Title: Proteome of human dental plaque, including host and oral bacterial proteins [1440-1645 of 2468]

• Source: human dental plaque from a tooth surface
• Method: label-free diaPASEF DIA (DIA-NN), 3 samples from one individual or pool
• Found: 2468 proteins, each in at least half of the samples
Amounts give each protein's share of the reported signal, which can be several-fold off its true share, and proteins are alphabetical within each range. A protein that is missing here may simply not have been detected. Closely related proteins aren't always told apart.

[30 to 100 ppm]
gene or accession,description,matched species
ABI1,Abl interactor 1,Homo sapiens
ACADVL,"Very long-chain specific acyl-CoA dehydrogenase, mitochondrial",Homo sapiens
aceE,Pyruvate dehydrogenase E1 component,Neisseria sicca
aceF,Acetyltransferase component of pyruvate dehydrogenase complex,Neisseria sicca
acnB,Aconitate hydratase B,Neisseria sicca
adk,Adenylate kinase,Fusobacterium nucleatum
AK3,"GTP:AMP phosphotransferase AK3, mitochondrial",Homo sapiens
ALDH9A1,4-trimethylaminobutyraldehyde dehydrogenase,Homo sapiens
ALDOC,Fructose-bisphosphate aldolase C,Homo sapiens
ALOX5,Polyunsaturated fatty acid 5-lipoxygenase,Homo sapiens
AN27039_0190,,
AN27039_0405,,
AN27039_0509,,
AN27039_0704,,
AN27039_0881,,
AN27039_0896,,
AN27039_0978,,
AN27039_2031,,
AN27039_2061,,
AN27039_2354,,
AN27039_2485,,
AN27039_2515,,
AN27039_2642,,
AN27039_2789,,
AN27039_2796,,
AN27039_3156,,
APOD,Apolipoprotein D,Homo sapiens
APOH,Beta-2-glycoprotein 1,Homo sapiens
argG,Argininosuccinate synthase,Actinomyces viscosus
argS,,
ARPC1A,Actin-related protein 2/3 complex subunit 1A,Homo sapiens
ARPC3,Actin-related protein 2/3 complex subunit 3,Homo sapiens
ATP5F1A,"ATP synthase F(1) complex subunit alpha, mitochondrial",Homo sapiens
ATP6V1G1,V-type proton ATPase subunit G 1,Homo sapiens
atpF,,
BCLAF1,Bcl-2-associated transcription factor 1,Homo sapiens
CAND1,Cullin-associated NEDD8-dissociated protein 1,Homo sapiens
CCT6A,T-complex protein 1 subunit zeta,Homo sapiens
clpB,Chaperone protein ClpB,Tannerella forsythia
CLU,Clusterin,Homo sapiens
CPNE1,Copine-1,Homo sapiens
CYK00_04185,HU family DNA-binding protein,Neisseria sicca
CYK00_09325,DUF465 domain-containing protein,Neisseria sicca
CYK00_10555,TonB-dependent receptor,Neisseria sicca
CYK00_12060,NAD(P) transhydrogenase subunit beta,Neisseria sicca
cysNC,Bifunctional enzyme CysN/CysC,Actinomyces viscosus
DDTL,D-dopachrome decarboxylase-like protein,Homo sapiens
ebgA,Beta-galactosidase,Actinomyces viscosus
EIF3I,Eukaryotic translation initiation factor 3 subunit I,Homo sapiens
EII39_02495,BMP family ABC transporter substrate-binding protein,Streptococcus sanguinis
EII39_03410,P-type Ca(2+) transporter,Streptococcus sanguinis
EII39_07005,"2,3-butanediol dehydrogenase",Streptococcus sanguinis
EII39_07045,Uncharacterized protein,Streptococcus sanguinis
EII39_09910,Secretion protein,Streptococcus sanguinis
ENO3,Beta-enolase,Homo sapiens
ERP29,Endoplasmic reticulum resident protein 29,Homo sapiens
FN0203,CoA-transferase subunit beta,Fusobacterium nucleatum
FN0784,Electron transfer flavoprotein beta-subunit,Fusobacterium nucleatum
FN0818,DNA-binding protein HU,Fusobacterium nucleatum
FN1549,SPFH/Band 7/PHB domain protein,Fusobacterium nucleatum
FN1857,Acetoacetate:butyrate/acetate coenzyme A transferase,Fusobacterium nucleatum
FN1984,Thioredoxin reductase,Fusobacterium nucleatum
ftcD,glutamate formimidoyltransferase,Streptococcus sanguinis
GLUD1,"Glutamate dehydrogenase 1, mitochondrial",Homo sapiens
glyA,Serine hydroxymethyltransferase,Neisseria sicca
grpE,,
GSTM1,Glutathione S-transferase Mu 1,Homo sapiens
guaB_1,Inosine-5'-monophosphate dehydrogenase,Streptococcus mitis
hflX,,
hisD,,
HLA-B,"HLA class I histocompatibility antigen, B alpha chain",Homo sapiens
HMPREF9200_0804,,
HMPREF9200_1446,,
HNRNPD,Heterogeneous nuclear ribonucleoprotein D0,Homo sapiens
HNRNPU,Heterogeneous nuclear ribonucleoprotein U,Homo sapiens
HSPD1,"60 kDa heat shock protein, mitochondrial",Homo sapiens
HSPE1,"10 kDa heat shock protein, mitochondrial",Homo sapiens
IL36A,Interleukin-36 alpha,Homo sapiens
ilvC,,
KRT23,"Keratin, type I cytoskeletal 23",Homo sapiens
LASP1,LIM and SH3 domain protein 1,Homo sapiens
ldh,L-lactate dehydrogenase,Streptococcus sanguinis
levE_1,Fructose-specific phosphotransferase enzyme IIB component,Streptococcus sanguinis
LY6D,Lymphocyte antigen 6D,Homo sapiens
LYPD3,Ly6/PLAUR domain-containing protein 3,Homo sapiens
MARCKS,Myristoylated alanine-rich C-kinase substrate,Homo sapiens
MGP,Matrix Gla protein,Homo sapiens
MTPN,Myotrophin,Homo sapiens
murG,UDP-N-acetylglucosamine--N-acetylmuramyl-(pentapeptide) pyrophosphoryl-undecaprenol N-acetylglucosamine transferase,Actinomyces viscosus
MYL12B,Myosin regulatory light chain 12B,Homo sapiens
NCTC10951_00860,UTP--glucose-1-phosphate uridylyltransferase,Actinomyces viscosus
NCTC10951_01238,Probable ABC transporter-binding protein DR_1438,Actinomyces viscosus
NCTC10951_01307,Uncharacterized conserved protein,Actinomyces viscosus
NCTC10951_01414,Predicted transcriptional regulator,Actinomyces viscosus
NCTC10951_01851,Maltose ABC transporter periplasmic protein,Actinomyces viscosus
NCTC10951_02562,TPM domain-containing protein,Actinomyces viscosus
NDRG2,Protein NDRG2,Homo sapiens
NQO2,Ribosyldihydronicotinamide dehydrogenase [quinone],Homo sapiens
nqo4,NADH-quinone oxidoreductase subunit D,Actinomyces viscosus
nrdE2,Ribonucleoside-diphosphate reductase,Actinomyces viscosus
OFA60_09420,ParA family protein,Actinomyces naeslundii
ORM2,Alpha-1-acid glycoprotein 2,Homo sapiens
P15252,Rubber elongation factor protein,Hevea brasiliensis
PA2G4,Proliferation-associated protein 2G4,Homo sapiens
PCMT1,Protein-L-isoaspartate(D-aspartate) O-methyltransferase,Homo sapiens
pdxS,Pyridoxal 5'-phosphate synthase subunit PdxS,Fusobacterium nucleatum
pepA_1,Glutamyl aminopeptidase,Streptococcus mitis
PIOMA14_I_1601,Alpha-glucan phosphorylase,Prevotella intermedia
PLIN3,Perilipin-3,Homo sapiens
PRDX4,Peroxiredoxin-4,Homo sapiens
PSAP,Prosaposin,Homo sapiens
PSMB2,Proteasome subunit beta type-2,Homo sapiens
PSMB8,Proteasome subunit beta type-8,Homo sapiens
PSMC6,26S proteasome regulatory subunit 10B,Homo sapiens
PSMD2,26S proteasome non-ATPase regulatory subunit 2,Homo sapiens
PYGB,"Glycogen phosphorylase, brain form",Homo sapiens
pyrR,Bifunctional protein PyrR,Streptococcus sanguinis
RAB6A,Ras-related protein Rab-6A,Homo sapiens
RNASE7,Ribonuclease 7,Homo sapiens
rnj,Ribonuclease J,Actinomyces viscosus
RPL32,Large ribosomal subunit protein eL32,Homo sapiens
rplM,Large ribosomal subunit protein uL13,Fusobacterium nucleatum
rpoB,DNA-directed RNA polymerase subunit beta,Streptococcus sanguinis
RPS11,Small ribosomal subunit protein uS17,Homo sapiens
RPS12,Small ribosomal subunit protein eS12,Homo sapiens
RPS21,Small ribosomal subunit protein eS21,Homo sapiens
RPS3A,Small ribosomal subunit protein eS1,Homo sapiens
RPS9,Small ribosomal subunit protein uS4,Homo sapiens
rpsE,,
rpsF,Small ribosomal subunit protein bS6,Neisseria sicca
rpsG,Small ribosomal subunit protein uS7,Streptococcus sanguinis
rpsH,,
rpsK,Small ribosomal subunit protein uS11,Tannerella forsythia
rpsL,Small ribosomal subunit protein uS12,Prevotella intermedia
S100A4,Protein S100-A4,Homo sapiens
SEC23A,Protein transport protein Sec23A,Homo sapiens
SERPINB4,Serpin B4,Homo sapiens
SERPINF2,Alpha-2-antiplasmin,Homo sapiens
SERPING1,Plasma protease C1 inhibitor,Homo sapiens
SFPQ,"Splicing factor, proline- and glutamine-rich",Homo sapiens
SLC2A3,"Solute carrier family 2, facilitated glucose transporter member 3",Homo sapiens
SPARCL1,SPARC-like protein 1,Homo sapiens
SPINK5,Serine protease inhibitor Kazal-type 5,Homo sapiens
STXBP2,Syntaxin-binding protein 2,Homo sapiens
sucD,,
tig,Trigger factor,Neisseria sicca
tig,Trigger factor,Fusobacterium nucleatum
TMED10,Transmembrane emp24 domain-containing protein 10,Homo sapiens
TMOD3,Tropomodulin-3,Homo sapiens
TMPRSS11E,Transmembrane protease serine 11E,Homo sapiens
UBE2L3,Ubiquitin-conjugating enzyme E2 L3,Homo sapiens
UPI000012B9F8,,
UPI00004C68A6,,
UPI000067B2E7,,
UPI0001CC562A,,
UPI0001CC5866,,
UPI0001CC5A4F,,
UPI0001CC5B1D,,
UPI0001CC5B9B,,
UPI0001DDC5E7,,
UPI0001F14375,,
UPI00020F0095,,
UPI0002145F45,,
UPI0002583EB5,,
UPI00025B2CD3,,
UPI000280DF26,,
UPI00029B115A,,
UPI00046C490A,,
UPI00066A2205,,
UPI00066A3975,,
UPI00066C037F,,
UPI00066CEBCB,,
UPI00066E94DF,,
UPI0008A2273B,,
UPI0008A2C1B0,,
UPI0008A3C1B1,,
UPI000BE73BE2,,
UPI000F781516,,
UPI000F79C7AF,,
UPI000F7AB572,,
UPI000F7B2216,,
UPI0010D59513,,
UPI0018A02805,,
UPI001BD596A1,,
UPI002000A55A,,
UPI002000BA0B,,
UPI0020012B1E,,
UPI00200139C7,,
UPI00232DC16A,,
UPI0025539D17,,
UPI002554E14D,,
UPI002555746F,,
UPI0025568C44,,
UPI002556DB74,,
UPI00255719C2,,
UPI00290B179D,,
UPI00290EF89D,,
UPI0029115FE7,,
UPI002913F275,,
UPI0029143869,,
UQCRC1,"Cytochrome b-c1 complex subunit 1, mitochondrial",Homo sapiens
VAMP8,Vesicle-associated membrane protein 8,Homo sapiens
VCL,Vinculin,Homo sapiens
VDAC1,Non-selective voltage-gated ion channel VDAC1,Homo sapiens
WARS1,"Tryptophan--tRNA ligase, cytoplasmic",Homo sapiens
YWHAQ,14-3-3 protein theta,Homo sapiens